Glycine max LOC100817506, RNA helicase

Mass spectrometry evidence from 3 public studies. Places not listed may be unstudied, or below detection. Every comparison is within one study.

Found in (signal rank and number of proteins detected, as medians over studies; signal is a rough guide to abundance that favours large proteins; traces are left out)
root | rank 1600 of 5500 (1 study)
radicle | rank 1500 of 3100 (1 study)
leaf | rank 3500 of 7200 (1 study)